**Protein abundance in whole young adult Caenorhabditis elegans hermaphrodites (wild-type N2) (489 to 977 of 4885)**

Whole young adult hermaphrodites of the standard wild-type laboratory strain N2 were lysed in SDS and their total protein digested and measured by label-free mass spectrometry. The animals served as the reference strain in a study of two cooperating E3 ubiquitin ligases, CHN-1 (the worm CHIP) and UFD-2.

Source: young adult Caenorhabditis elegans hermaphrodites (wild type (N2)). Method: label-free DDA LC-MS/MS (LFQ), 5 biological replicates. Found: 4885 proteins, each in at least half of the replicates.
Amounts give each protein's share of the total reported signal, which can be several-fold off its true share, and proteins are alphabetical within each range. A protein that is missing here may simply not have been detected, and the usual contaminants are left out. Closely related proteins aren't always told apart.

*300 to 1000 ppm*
Gene	Accession	Name
aagr-2	Q21750	P-type domain-containing protein
aagr-3	Q9U3F8	DUF5110 domain-containing protein
abce-1	Q9U2K8	ABC transporter, class E
acly-1	P53585	Probable ATP-citrate synthase
adss-1	P91134	Adenylosuccinate synthetase
ajm-1	A0A1C3NSL9	Apical junction molecule ajm-1
alh-12	Q7Z1Q3	Aldedh domain-containing protein
alh-4	Q8MXJ7	Aldehyde dehydrogenase
alh-6	G5EC31	Aldedh domain-containing protein
app-1	O44750	Xaa-Pro aminopeptidase app-1
asp-2	Q86NE0	Peptidase A1 domain-containing protein
asp-6	O01530	Aspartic protease 6
B0250.5	Q9XTI0	Probable 3-hydroxyisobutyrate dehydrogenase, mitochondrial
C14C10.5	N1NTN5	Proteasome activator complex subunit 4
C31C9.2	O17626	D-3-phosphoglycerate dehydrogenase
C41G7.9	B3WFW9	TspO/MBR family protein
cah-4	Q8WQD8	Alpha-carbonic anhydrase domain-containing protein
cars-1	A0A061ACL3	tRNA-synt_1e domain-containing protein
cct-1	P41988	T-complex protein 1 subunit alpha
cdc-48.1	P54811	Transitional endoplasmic reticulum ATPase homolog 1
CELE_F21C10.7	Q19663	Ig-like domain-containing protein
CELE_F45D11.14	G5EFS5	B30.2/SPRY domain-containing protein
CELE_F45H10.2	O45525	Cytochrome b-c1 complex subunit 8
CELE_T03F1.11	P91423	EF-hand domain-containing protein
CELE_T09B4.8	O02158	Alanine--glyoxylate aminotransferase 2, mitochondrial
CELE_T24H7.2	Q22758	Hypoxia up-regulated protein 1
CELE_W05H9.1	Q23179	Lysosome-Related Organelle protein
CELE_W07E11.1	G5EF05	Glutamine amidotransferase type-2 domain-containing protein
CELE_Y22D7AL.10	Q965Q1	10 kDa heat shock protein, mitochondrial
CELE_Y43F4B.5	O45934	Phosphoglucomutase-2
CELE_Y48C3A.14	H1UBJ9	DNA topoisomerase (EC 5.6.2.1)
CELE_Y71H10B.1	Q9TZC8	Cytosolic purine 5'-nucleotidase
CELE_ZK1320.9	Q09657	AcetylCoA_hyd_C domain-containing protein
CELE_ZK909.3	O18307	HD domain-containing protein
col-90	P34340	Putative cuticle collagen 90
cox-6b	Q9BL34	Cytochrome OXidase assembly protein
cpt-2	G5ECS9	Calponin-homology (CH) domain-containing protein
cpz-1	G5EGP8	Cathepsin Z-1
csr-1	Q27GU1	Piwi domain-containing protein
ctl-1	O61235	Catalase-2
ctps-1	G5EC98	CTP synthase (EC 6.3.4.2) (UTP--ammonia ligase)
dars-1	Q03577	Aspartate--tRNA ligase, cytoplasmic
dbt-1	Q23571	Lipoamide acyltransferase component of branched-chain alpha-keto acid dehydrogenase complex, mitochondrial
dlat-1	Q19749	Dihydrolipoyllysine-residue acetyltransferase component of pyruvate dehydrogenase complex, mitochondrial
dpy-18	Q10576	Prolyl 4-hydroxylase subunit alpha-1
eif-2gamma	Q95XR0	Tr-type G domain-containing protein
eif-3.D	P30642	Eukaryotic translation initiation factor 3 subunit D
eif-3.E	O61820	Eukaryotic translation initiation factor 3 subunit E
erfa-1	O16520	Eukaryotic peptide chain release factor subunit 1
F09E5.3	Q19264	Putative deoxyribose-phosphate aldolase
F27D4.1	Q93615	Probable electron transfer flavoprotein subunit alpha, mitochondrial
F38B2.4	Q20140	Adenylate kinase isoenzyme 1
F53E2.2	Q07750	Actin-depolymerizing factor 1, isoforms a/b
fib-1	Q22053	rRNA 2'-O-methyltransferase fibrillarin
fkb-2	Q9U2Q8	Peptidylprolyl isomerase (EC 5.2.1.8)
gcst-1	Q22968	Aminomethyltransferase (EC 2.1.2.10) (Glycine cleavage system T protein)
glh-1	P34689	ATP-dependent RNA helicase glh-1
gmps-1	Q09580	Probable GMP synthase [glutamine-hydrolyzing]
gpx-2	O62327	Glutathione peroxidase 2
gsp-2	P48727	Serine/threonine-protein phosphatase PP1-beta
gst-26	Q9NAB4	Glutathione S-Transferase
gyg-1	H2KYQ5	Glycogenin-1
him-4	G5ED27	EGF-like domain-containing protein
his-4/his-11	Q27894	Histone H2B 2
hpo-19	O16521	NADH-cytochrome b5 reductase (EC 1.6.2.2)
hpo-29	Q8WTL6	N-alpha-acetyltransferase 16, NatA auxiliary subunit
hrpa-1	Q22037	Heterogeneous nuclear ribonucleoprotein A1
hsp-25	Q86GU1	SHSP domain-containing protein
hsp-4	P20163	Endoplasmic reticulum chaperone BiP homolog
idhb-1	Q93353	Probable isocitrate dehydrogenase [NAD] subunit beta, mitochondrial
isp-1	O44512	Cytochrome b-c1 complex subunit Rieske, mitochondrial (EC 7.1.1.8)
K12H4.3	P34524	Ribosome biogenesis protein BRX1 homolog
kin-19	P42168	Casein kinase I isoform alpha
lam-2	Q18823	Laminin-like protein lam-2
larp-1	D5MCN2	La-related protein 1
lbp-3	Q20222	Fatty acid-binding protein homolog 3
lec-6	Q9N384	Galectin
let-716	Q18038	rRNA biogenesis protein RRP5
lys-1	O62415	Lysozyme-like protein 1
manf-1	Q9N3B0	Mesencephalic astrocyte-derived neurotrophic factor homolog
map-2	H1UBK1	Methionine aminopeptidase 2
mca-3	Q95XP6	Calcium-transporting ATPase (EC 7.2.2.10)
mccc-1	O45430	MethylCrotonoyl-Coenzyme A Carboxylase (Alpha)
mek-5	Q8MXD9	KH domain-containing protein
men-1	Q9U296	Malic enzyme
mtrr-1	Q17574	Methionine synthase reductase
ndua-5	Q18359	Probable NADH dehydrogenase [ubiquinone] 1 alpha subcomplex subunit 5
nduv-2	Q20719	Probable NADH dehydrogenase [ubiquinone] flavoprotein 2, mitochondrial
nkb-1	Q93235	Sodium/potassium-transporting ATPase subunit beta-1
nkb-3	Q9XUY5	Probable sodium/potassium-transporting ATPase subunit beta-3
nmy-2	G5EBY3	Non-muscle MYosin
npp-12	P91495	Nuclear Pore complex Protein
nsun-2	Q9BL15	SAM_MT_RSMB_NOP domain-containing protein
nuo-2	Q86NC2	Complex1_30kDa domain-containing protein
pas-1	O17586	Proteasome subunit alpha type-6
pas-5	Q95008	Proteasome subunit alpha type-5
pas-7	Q09583	Proteasome subunit alpha type-3
pbs-7	P90868	Proteasome subunit beta (EC 3.4.25.1)
pdhb-1	O44451	Pyruvate dehydrogenase E1 component subunit beta, mitochondrial
pdi-6	Q11067	Protein disulfide-isomerase A6 homolog
pes-9	O18000	M20_dimer domain-containing protein
pgp-1	P34712	Multidrug resistance protein pgp-1
phy-2	Q20065	Prolyl 4-hydroxylase subunit alpha-2
plin-1	A8WHP8	Perilipin-1 homolog
pmp-5	H2L034	ABC transmembrane type-1 domain-containing protein
pod-2	Q9GZI3	Acetyl-CoA carboxylase
ppm-1.A	Q19775	Protein phosphatase ppm-1.A
pqn-52	G4SL51	Prion-like-(Q/N-rich)-domain-bearing protein
rab-11.1	O01803	Ras-related protein rab-11.1
rho-1	Q22038	Ras-like GTP-binding protein rhoA
rpn-3	Q04908	26S proteasome non-ATPase regulatory subunit 3
rps-12	P49196	Small ribosomal subunit protein eS12
rpt-1	Q18787	26S proteasome regulatory subunit 7
rpt-6	Q9XTT9	26S proteasome regulatory subunit 8
sec-61.a	O18239	Plug_translocon domain-containing protein
sgt-1	Q21746	Small Glutamine-rich Tetratrico repeat protein
sip-1	Q20363	Stress-induced protein 1
snr-1	Q17348	Small nuclear ribonucleoprotein Sm D3
sod-2	P31161	Superoxide dismutase [Mn] 1, mitochondrial
spg-7	Q9N3T5	AFG3-like protein spg-7
sqd-1	Q8MXR6	Homologous to Drosophila SQD (Squid) protein
srp-7	G5EBT3	SERPIN domain-containing protein
sucl-1	P53596	Succinate--CoA ligase [ADP/GDP-forming] subunit alpha, mitochondrial
T22D1.3	Q9GZH3	Inosine-5'-monophosphate dehydrogenase
tcc-1	Q9GRZ9	Transmembrane and Coiled-Coil protein
tnc-2	Q09665	Troponin C, isoform 2
tpp-2	Q09541	Tripeptidyl-peptidase 2
trap-4	Q9U238	TRanslocon-Associated Protein
txdc-12.1	Q9NA78	Thioredoxin domain-containing protein
ugt-22	Q9U3Q6	UDP-glucuronosyltransferase (EC 2.4.1.17)
unc-116	P34540	Kinesin heavy chain
usp-14	Q17361	Ubiquitin carboxyl-terminal hydrolase 14
vit-5	P06125	Vitellogenin-5
wars-1	G5EDY2	Tryptophanyl(W) Amino-acyl tRNA Synthetase (Tryptophanyl-tRNA synthetase (Cytosolic))
Y37D8A.2	Q9XWV2	Putative phospholipase B-like 1
zig-12	Q21465	Ig-like domain-containing protein

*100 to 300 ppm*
Symbol	Accession	Protein name
abcf-1	Q19554	ABC transporter, class F
abcf-3	Q20306	ABC transporter, class F
acbp-3	Q20507	Acyl-CoA-binding protein homolog 3
acdh-10	Q22347	Probable medium-chain specific acyl-CoA dehydrogenase 10, mitochondrial
acdh-11	Q9XWZ2	Acyl-CoA dehydrogenase family member 11
acdh-3	O44549	Acyl CoA DeHydrogenase
acdh-9	Q95YB2	Acyl CoA DeHydrogenase
acn-1	Q18581	Inactive angiotensin-converting enzyme-related protein
acox-1.1	O62140	Acyl-coenzyme A oxidase acox-1.1
acox-1.2	O62137	Acyl-coenzyme A oxidase acox-1.2
acox-1.5	P34355	Probable acyl-coenzyme A oxidase acox-1.5
acs-11	Q20264	Fatty Acid CoA Synthetase family
acs-14	Q19339	Fatty Acid CoA Synthetase family
acs-2	O18693	Fatty Acid CoA Synthetase family
acs-4	Q20121	Fatty Acid CoA Synthetase family
acs-5	Q9XWD1	Fatty Acid CoA Synthetase family
adh-5	Q17335	Alcohol dehydrogenase class-3
adsl-1	Q21774	Adenylosuccinate lyase
agl-1	O62334	AGL (Amylo-1,6-GLucosidase, 4-alpha-glucanotransferase) glycogen debranching enzyme
ahsa-1	Q93168	Aha1_N domain-containing protein
alx-1	P34552	Apoptosis-linked gene 2-interacting protein X 1
ama-1	P16356	DNA-directed RNA polymerase II subunit RPB1
apb-1	Q9N4F3	AP complex subunit beta
aprt-1	P91455	Adenine phosphoribosyltransferase
arp-1	Q9NA98	Actin-Related Proteins
art-1	Q9N5Y2	Probable very-long-chain enoyl-CoA reductase art-1
arx-2	P53489	Actin-related protein 2
asg-1	P90921	Probable ATP synthase subunit g 1, mitochondrial
asp-13	Q22972	Peptidase A1 domain-containing protein
asp-4	Q21966	Aspartic protease 4
asp-5	O01532	Peptidase A1 domain-containing protein
atln-1	Q9BMU4	GB1/RHD3-type G domain-containing protein
B0272.3	P41938	Probable 3-hydroxyacyl-CoA dehydrogenase B0272.3
B0491.5	Q17512	Complex I-B14.7
B0511.6	O61815	RNA helicase (EC 3.6.4.13)
baf-1	Q03565	Barrier-to-autointegration factor 1
bcat-1	P54688	Branched-chain-amino-acid aminotransferase, cytosolic
bicd-1	V6CJ04	Protein bicaudal D homolog
C02D5.4	D7SFI3	Glutathione S-transferase omega
C06A6.4	Q17686	M20_dimer domain-containing protein
C12D12.1	H2KYQ2	IgGFc_binding domain-containing protein
C14F11.6	Q17993	dTDP-4-dehydrorhamnose 3,5-epimerase
C18A3.3	Q09958	Probable rRNA-processing protein EBP2 homolog
C18B2.5	Q18076	G domain-containing protein
C23G10.2	Q10121	RutC family protein C23G10.2
C25H3.7	Q8MQC1	GST_C_6 domain-containing protein
C25H3.9	H2KYV1	NADH dehydrogenase [ubiquinone] 1 beta subcomplex subunit 5, mitochondrial
C26B9.5	Q18198	Serine protease K12H4.7
C27H6.8	O17606	MYG1 protein C27H6.8
C32D5.8	Q09489	Thioredoxin domain-containing protein
C37C3.2	Q22918	Eukaryotic translation initiation factor 5
C46G7.2	O02141	Uncharacterized protein
cal-5	Q18136	CALmodulin related genes
car-1	Q9XW17	Protein LSM14 homolog car-1
ccar-1	A0A0S4XR43	SAP domain-containing protein
cdc-37	O02108	Probable Hsp90 co-chaperone cdc37
CELE_D2045.2	Q18983	Proteasome component Ecm29 N-terminal domain-containing protein
CELE_F17A9.4	O16214	Oxidored_FMN domain-containing protein
CELE_F19C7.1	Q19591	Secreted protein
CELE_F21C10.9	Q19661	N-acetyltransferase domain-containing protein
CELE_F37C12.3	Q20122	Acyl carrier protein
CELE_F55H12.4	P90889	DB domain-containing protein
CELE_F56A8.3	Q95ZS5	Disease resistance R13L4/SHOC-2-like LRR domain-containing protein
CELE_F57H12.6	O45097	DUF148 domain-containing protein
CELE_K04C2.2	Q21210	DNA polymerase V
CELE_K06G5.1	Q9XUT9	VWFA domain-containing protein
CELE_K07E3.4	Q21284	formate--tetrahydrofolate ligase
CELE_M02H5.8	A0A0K3AVS5	30S ribosomal protein S15
CELE_M153.1	Q21544	Pyrroline-5-carboxylate reductase
CELE_R04F11.2	Q21732	ATP synthase subunit e, mitochondrial
CELE_R05F9.6	Q21742	phosphoglucomutase (alpha-D-glucose-1,6-bisphosphate-dependent)
CELE_R148.3	H2KZA5	DUF2846 domain-containing protein
CELE_T02G5.7	Q22101	Acetyl-CoA C-acetyltransferase
CELE_T04A8.7	Q22137	Aamy domain-containing protein
CELE_T04B8.5	A0A0K3AX20	Solute carrier family 12 member 9
CELE_T10H10.2	P91442	Sulfhydryl oxidase (EC 1.8.3.2)
CELE_T19D12.4	Q2V4T0	VWFA domain-containing protein
CELE_W01A11.1	Q23068	Epoxide hydrolase (EC 3.3.2.9)
CELE_Y54F10AM.5	Q9BL03	NADH dehydrogenase [ubiquinone] 1 alpha subcomplex subunit 8
CELE_Y57A10A.26	Q9NA74	GST N-terminal domain-containing protein
CELE_Y66D12A.9	Q95PZ7	Proteasome activator complex subunit 3
CELE_Y71H2AM.11	Q9BL46	M20_dimer domain-containing protein
CELE_Y71H2AM.4	Q9BL33	NADH dehydrogenase [ubiquinone] 1 subunit C2
CELE_ZK1055.7	O76449	Protein F37C4.5
CELE_ZK550.3	O62512	Peptidase_M3 domain-containing protein
CELE_ZK809.3	Q23597	NADH dehydrogenase [ubiquinone] 1 beta subcomplex subunit 6
CELE_ZK84.1	Q23635	Flocculation protein FLO11
cest-33	Q07085	Esterase cest-33
cey-4	G5EDV3	CSP domain-containing protein
clik-1	Q23050	CaLponIn-liKe proteins
clik-2	Q09936	Calponin-like protein clik-2
clp-1	P34308	Calpain clp-1
copd-1	Q09236	Probable coatomer subunit delta
cope-1	O62246	Coatomer subunit epsilon
cox-4	Q9U329	Cytochrome OXidase assembly protein
cpz-2	P92005	Pept_C1 domain-containing protein
cra-1	Q21986	N-terminal acetyltransferase B complex subunit NAA25 homolog
csn-4	Q9N359	COP9 signalosome complex subunit 4
ctsa-1.2	P52715	Serine carboxypeptidase ctsa-1.2
ctsa-3.1	P52716	Serine carboxypeptidase ctsa-3.1
cul-1	Q17389	Cullin-1
cyp-35a3	Q9N5I1	CYtochrome P450 family
cysl-1	Q93244	Cysteine synthase 1
daf-22	G5EDP2	Non-specific lipid-transfer protein-like 2
daf-41	Q23280	Co-chaperone protein daf-41
dao-5	Q9XVS4	Nucleolar protein dao-5
dct-18	O62277	DAF-16/FOXO Controlled, germline Tumor affecting
ddp-1	Q9N408	Mitochondrial import inner membrane translocase subunit Tim8
ddx-15	Q20875	Pre-mRNA-splicing factor ATP-dependent RNA helicase ddx-15
decr-1.1	Q93761	Uncharacterized oxidoreductase F53C11.3
dhs-25	Q19246	DeHydrogenases, Short chain
dhs-6	Q09979	SCP2 domain-containing protein
dif-1	Q27257	Protein dif-1
dig-1	Q09165	Mesocentin
dlg-1	G5ECY0	Disks large homolog 1
dlst-1	O45148	Lipoyl-binding domain-containing protein
dnc-2	Q09248	Probable dynactin subunit 2
dnj-11	Q94216	DNaJ domain (Prokaryotic heat shock protein)
dnj-12	O45502	DNaJ domain (Prokaryotic heat shock protein)
dnj-13	Q20774	J domain-containing protein
dnj-19	O16303	DNaJ domain (Prokaryotic heat shock protein)
dod-19	O61874	Downstream Of DAF-16 (Regulated by DAF-16)
dpf-5	Q9TYX1	Peptidase_S9 domain-containing protein
dpy-11	G5EC91	Thioredoxin domain-containing protein (Thioredoxin-like protein DPY-11)
dpy-30	Q10661	Dosage compensation protein dpy-30
drr-2	O45781	RRM domain-containing protein
dsc-4	G5ECG7	Microsomal triglyceride transfer protein homolog
ech-4	Q09603	ACB domain-containing protein
ech-5	O45106	Enoyl-CoA Hydratase
eef-1B.1	P34460	Probable elongation factor 1-beta/1-delta 1
eel-1	Q9GUP2	Enhancer of EfL-1 mutant phenotype
eftu-2	Q23463	Tr-type G domain-containing protein
egl-30	G5EGU1	EGL-30 (Heterotrimeric G protein alpha subunit)
egl-4	O76360	cGMP-dependent protein kinase egl-4
eif-2A	Q19052	Eukaryotic translation initiation factor 2A
eif-3.F	Q18967	Eukaryotic translation initiation factor 3 subunit F
eif-3.G	Q19706	Eukaryotic translation initiation factor 3 subunit G
eif-3.H	O01974	Eukaryotic translation initiation factor 3 subunit H
eif-3.K	Q9XUP3	Eukaryotic translation initiation factor 3 subunit K
eif-3.L	Q95QW0	Eukaryotic translation initiation factor 3 subunit L
elo-1	G5EEE5	Long chain fatty acid elongase 1
emb-4	Q9U1Q7	Intron-binding protein aquarius
emb-8	Q09590	NADPH--cytochrome P450 reductase (CPR) (P450R) (EC 1.6.2.4)
emc-1	H2L0C0	EMC1_C domain-containing protein
eps-8	Q7YTG1	Epidermal growth factor receptor pathway substrate 8 splice variant A (SH3 domain-containing protein)
erp-44.2	Q17688	Endoplasmic reticulum resident protein 44.2
F14E5.2	Q19459	Golgi apparatus protein 1 homolog
F26H9.5	P91856	Probable phosphoserine aminotransferase
F52B11.2	Q9XUE6	Probable phosphomannomutase
F54D5.7	Q20772	Probable glutaryl-CoA dehydrogenase, mitochondrial
fah-1	Q94272	Fumarylacetoacetase
far-6	Q9XUB7	Fatty Acid/Retinol binding protein
fipr-21	Q20277	FIP (Fungus-Induced Protein) Related
frm-1	G5EEP9	FERM domain-containing protein
fubl-2	Q23487	K Homology domain-containing protein
gana-1	Q21801	Alpha-galactosidase (EC 3.2.1.-)
gfm-1	Q9XV52	Elongation factor G, mitochondrial
glrx-3	H2KZJ5	Glutaredoxin 3
glrx-5	Q9XTU9	Glutaredoxin
goa-1	P51875	Guanine nucleotide-binding protein G(o) subunit alpha
gpb-1	P17343	Guanine nucleotide-binding protein subunit beta-1
grd-13	Q7Z2A9	GRounDhog (Hedgehog-like family)
grd-14	O02153	GRounDhog (Hedgehog-like family)
grl-16	Q9N2Z3	Ground-like domain-containing protein
gsnl-1	Q21253	Gelsolin-like protein 1
gspd-1	Q27464	Glucose-6-phosphate 1-dehydrogenase
gst-13	Q22814	Glutathione S-Transferase
gst-39	Q9NAB0	Glutathione S-Transferase
gyf-1	Q09237	GYF domain-containing protein gyf-1
hadb-1	P34255	Probable 3-ketoacyl-CoA thiolase
haf-4	V6CLE7	HAlF transporter (PGP related)
hars-1	P34183	Histidine--tRNA ligase
hecd-1	V6CLC0	E3 ubiquitin-protein ligase hecd-1
him-1	O01789	Structural maintenance of chromosomes protein 1
hint-1	P53795	Histidine triad nucleotide-binding protein 1
hip-1	G5EE04	TPR_REGION domain-containing protein
his-24	P10771	Histone 24
hpo-18	O16298	ATP synthase subunit epsilon, mitochondrial
hprt-1	Q9NF11	Hypoxanthine phosphoribosyltransferase (EC 2.4.2.8)
hrpk-1	P91277	Heterogeneous nuclear ribonucleoprotein K homolog
hsp-75	Q2L6Y6	HATPase_c domain-containing protein
idh-2	O17643	Isocitrate dehydrogenase
iff-1	P34563	Eukaryotic translation initiation factor 5A-1
ifg-1	B5BM23	MIF4G domain-containing protein
ile-1	G5EDE8	ERGIC-53-like protein (L-type lectin-like domain-containing protein)
imb-1	Q9BIB8	Importin N-terminal domain-containing protein
imph-1	Q21605	IMP Homolog
K02D10.1	P34492	Putative NipSnap protein K02D10.1
K02F3.2	Q21153	Probable calcium-binding mitochondrial carrier K02F3.2
K11H3.3	P34519	Putative tricarboxylate transport protein, mitochondrial
kynu-1	Q18026	Kynureninase
lap-1	P34629	Leucine aminopeptidase 1
lbp-5	O01814	Fatty acid-binding protein homolog 5
lbp-7	O02323	Fatty acid-binding protein homolog 7
lec-9	G5EC10	Galectin
let-2	P17140	Collagen alpha-2(IV) chain
let-630	Q9N584	Small ribosomal subunit protein mS39
let-70	P35129	Ubiquitin-conjugating enzyme E2 2
lpd-7	Q95Y89	Pescadillo homolog
mag-1	P49029	Protein mago nashi homolog
maph-1.1	P91859	Microtubule-associated protein homolog maph-1.1
mars-1	Q20970	Methionine--tRNA ligase, cytoplasmic
math-33	O45624	Ubiquitin carboxyl-terminal hydrolase
mec-12	P91910	Tubulin alpha-3 chain
metr-1	Q09582	Probable methionine synthase
misc-1	P90992	Mitochondrial 2-oxoglutarate/malate carrier protein
mlc-5	Q9XVI9	Myosin-2 essential light chain
mma-1	Q17974	Leucine-rich PPR motif-containing protein, mitochondrial
mmcm-1	Q23381	Probable methylmalonyl-CoA mutase, mitochondrial
mrps-27	G5ECC9	Ig-like domain-containing protein
mtch-1	H2KYJ5	MiTochondrial Carrier Homolog
mtr-4	Q23223	mRNA transport homolog 4
mup-4	Q21281	Transmembrane matrix receptor MUP-4
ncs-2	P36609	Neuronal calcium sensor 2
ncx-2	H2KYP4	Na_Ca_ex domain-containing protein
ndus-8	Q22619	Probable NADH dehydrogenase [ubiquinone] iron-sulfur protein 8, mitochondrial
nep-22	Q22763	NEPrilysin metallopeptidase family
nex-2	Q7JMT5	Annexin
nex-3	Q27473	Annexin
ngp-1	Q9XXN4	Nucleolar GTP-binding protein 2
nid-1	C7FZU3	NIDogen (Basement membrane protein)
nkat-3	Q5FC69	Aminotran_1_2 domain-containing protein
nlp-77	Q17698	DUF148 domain-containing protein
nmt-1	P46548	Probable glycylpeptide N-tetradecanoyltransferase
noah-1	H2KZ73	NOmpA Homolog (Drosophila nompA: no mechanoreceptor potential A)
nog-1	O44411	Nucleolar GTP-binding protein 1
nova-1	Q9GRY9	KH domain-containing protein
npp-21	Q5WRT8	Nuclear Pore complex Protein
nra-2	A5JYX8	Nicalin
nrfl-1	G5EDM4	Na(+)/H(+) exchange regulatory cofactor-like protein nrfl-1
nsf-1	Q94392	Vesicle-fusing ATPase
nucb-1	Q20384	NUCleoBindin homolog
nuo-3	O18236	NADH Ubiquinone Oxidoreductase
ogdh-2	Q23629	Probable 2-oxoadipate dehydrogenase complex component E1 homolog
pah-1	P90925	Phenylalanine-4-hydroxylase
paic-1	Q10457	Probable multifunctional protein ADE2
pas-2	Q27488	Proteasome subunit alpha type-2
pas-3	Q9N599	Proteasome subunit alpha type-4
pas-4	Q95005	Proteasome subunit alpha type-7
pas-6	O44156	Proteasome subunit alpha type-1
pat-12	Q95QA6	Protein pat-12
pat-2	P34446	Integrin alpha pat-2
pat-4	Q9TZC4	Integrin-linked protein kinase homolog pat-4
pat-6	O16785	Paralyzed arrest at two-fold protein 6
pbs-2	O62102	Proteasome subunit beta (EC 3.4.25.1)
pbs-3	Q23237	Proteasome subunit beta type-3
pbs-4	P91477	Proteasome subunit beta type-2
pbs-5	Q9XUV0	Proteasome subunit pbs-5
pbs-6	P34286	Proteasome subunit beta type-1
pept-1	Q21219	Peptide transporter family 1
pfd-1	Q17827	Probable prefoldin subunit 1
pfd-6	P52554	Probable prefoldin subunit 6
pfn-1	Q9XW16	Profilin-1
pfn-2	Q20025	Profilin-2
pgam-5	Q09422	Serine/threonine-protein phosphatase Pgam5, mitochondrial
pgl-1	Q9TZQ3	Guanyl-specific ribonuclease pgl-1
pnp-1	O61217	Purine nucleoside phosphorylase (EC 2.4.2.1) (Inosine-guanosine phosphorylase)
pptr-1	O18178	Serine/threonine-protein phosphatase 2A regulatory subunit pptr-1
ppw-2	Q9N585	Piwi-like protein
prdh-1	O45228	Proline dehydrogenase 1, mitochondrial
prdx-3	Q21824	Probable peroxiredoxin prdx-3
prp-19	Q10051	Pre-mRNA-processing factor 19
pyk-2	D3YT36	Pyruvate kinase (EC 2.7.1.40)
qdpr-1	Q9XVJ3	Quinoid DihydroPteridine Reductase
rab-6.2	Q22782	Ras-related protein rab-6.2
rab-8	G5EFC1	RAB family (Rab8)
rad-23	Q23451	UV excision repair protein RAD23
ran-2	P34342	Ran GTPase-activating protein 2
ran-3	Q18211	Regulator of chromosome condensation
rde-4	G5EBF5	RNA interference promoting factor
ret-1	B5U8N2	Reticulon-like protein
ril-1	O17694	RNAi-Induced Longevity
rla-2	Q9U1X9	Ribosomal protein, Large subunit, Acidic (P1)
rpl-28	Q21930	Large ribosomal subunit protein eL28
rpl-29	O45226	60S ribosomal protein L29
rplp-2.1	O01504	Large ribosomal subunit protein P2
rpn-13	Q09289	Proteasomal ubiquitin receptor ADRM1 homolog
rpn-8	O61792	MPN domain-containing protein
rps-24	Q1XFY9	Ribosomal Protein, Small subunit
rpt-2	O16368	Probable 26S proteasome regulatory subunit 4
rsp-2	Q23120	Probable splicing factor, arginine/serine-rich 2
ruvb-2	Q9GZH2	RuvB-like 2
scl-2	Q20603	SCP domain-containing protein
sec-23	Q9U2Z1	Protein transport protein SEC23
sec-24.1	Q19371	Yeast SEC homolog
skr-1	G5ECU1	Skp1-related protein
smc-3	B2FDA8	Structural maintenance of chromosomes protein 3
snr-2	P91918	Probable small nuclear ribonucleoprotein-associated protein B
snr-3	Q10013	Probable small nuclear ribonucleoprotein Sm D1
snu-13	Q21568	Small nuclear ribonucleoprotein associated homolog 13
sod-1	P34697	Superoxide dismutase [Cu-Zn]
spcs-2	Q9XWW1	Signal peptidase complex subunit 2
spp-10	Q18276	SaPosin-like Protein family
spt-16	Q9N5R9	FACT complex subunit spt-16
sptl-1	P91079	Serine palmitoyltransferase 1
srap-1	G5EDB1	Serine Rich Adhesion Protein-like
SRP54	G5EE80	Signal recognition particle 54 kDa protein
srpa-68	Q20822	Signal recognition particle subunit SRP68
srpa-72	P91240	Signal recognition particle subunit SRP72
srrt-1	Q966L5	Serrate RNA effector molecule homolog
sucg-1	P53589	Succinate--CoA ligase [GDP-forming] subunit beta, mitochondrial
sup-46	Q9XVS2	SUPpressor
T16G12.1	Q22531	Putative aminopeptidase-2
T26C12.1	O61856	2-hydroxyacyl-CoA lyase 2
tag-196	O16454	Cathepsin F
tag-273	Q86CZ7	LIM zinc-binding domain-containing protein
tba-4	G5EDD4	Tubulin alpha chain
tba-7	O18154	Tubulin alpha chain
tbb-1	O17921	Tubulin beta chain
tfg-1	Q9U1W1	Protein tfg-1
tin-44	O02161	Probable mitochondrial import inner membrane translocase subunit tin-44
tmed-10	Q20546	GOLD domain-containing protein
tni-4	O44572	Troponin I 4
tnt-4	O44556	TropoNin T
toe-1	Q23495	HEAT repeat-containing protein 1 homolog
tomm-22	O17287	Mitochondrial import receptor subunit TOM22 homolog
tomm-70	Q02335	Mitochondrial import receptor subunit tomm-70
top-2	Q23670	DNA topoisomerase 2 top-2
trap-1	Q95XT5	TRanslocon-Associated Protein
trap-2	Q22169	Translocon-associated protein subunit beta
ttn-1	G4SLH0	Titin homolog
ttr-48	Q23378	TransThyretin-Related family domain
txdc-12.2	Q9N5S7	ThioredoXin Domain Containing protein homolog
txl-1	G5EES9	ThioredoXin-Like (Thioredoxin-like protein) (Thioredoxin-like protein TXL)
ubh-4	Q09444	Ubiquitin carboxyl-terminal hydrolase ubh-4
ucr-2.2	Q22370	Ubiquinol-Cytochrome c oxidoReductase complex
ugt-1	Q17403	UDP-GlucuronosylTransferase
ugt-46	Q10941	Putative UDP-glucuronosyltransferase ugt-46
unc-108	O01577	Ras-related protein Rab-2
unc-112	Q18685	Protein unc-112
unc-43	O62305	Calcium/calmodulin-dependent protein kinase type II
unc-45	G5EG62	TPR_REGION domain-containing protein (UNC-45)
unc-78	Q11176	Actin-interacting protein 1
unc-87	P37806	Protein unc-87
upb-1	Q19437	CN hydrolase domain-containing protein
usp-5	P91502	Ubiquitin carboxyl-terminal hydrolase (EC 3.4.19.12)
vbh-1	Q95XY1	Vasa-and Belle-like Helicase
vha-19	Q9TYW1	V-type proton ATPase subunit S1
vha-5	G5EEK9	V-type proton ATPase 116 kDa subunit a 2
vha-9	Q23680	Probable V-type proton ATPase subunit F
vig-1	H2KYR1	HABP4_PAI-RBP1 domain-containing protein
vps-4	Q9BL83	Related to yeast Vacuolar Protein Sorting factor
vwa-8	Q19346	VWFA domain-containing protein
xpo-1	Q23089	Importin N-terminal domain-containing protein
xrn-1	Q9BHK7	5'-3' exoribonuclease 1 (EC 3.1.13.-)
Y48A6B.3	Q9XXD4	Putative H/ACA ribonucleoprotein complex subunit 2-like protein
Y48B6A.1	Q9U2A9	Ribosome biogenesis protein BOP1 homolog
yars-1	G5ED95	Tyrosine--tRNA ligase (EC 6.1.1.1) (Tyrosyl-tRNA synthetase)
yop-1	Q9N4G8	Receptor expression-enhancing protein
ZC434.8	Q27535	Probable arginine kinase ZC434.8
zig-11	Q9BPN5	Ig-like domain-containing protein
ZK512.2	P34640	Probable ATP-dependent RNA helicase DDX55 homolog
ztf-7	Q20448	Zinc finger protein ztf-7